## Danio rerio Neural cell adhesion molecule 1b (ncam1b) [A0A8M3B0V3]

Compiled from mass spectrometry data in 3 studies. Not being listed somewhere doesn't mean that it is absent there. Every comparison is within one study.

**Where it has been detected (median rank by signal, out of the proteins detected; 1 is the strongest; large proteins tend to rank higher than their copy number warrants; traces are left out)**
  telencephalon  no. 340 of 700 (1 study)
  eye  no. 980 of 2700 (1 study)
  larva  no. 1700 of 6000 (1 study)

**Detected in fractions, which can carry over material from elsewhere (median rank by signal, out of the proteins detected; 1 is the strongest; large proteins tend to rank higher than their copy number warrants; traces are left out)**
  retina photoreceptors, outer segments  no. 230 of 1000 (1 study)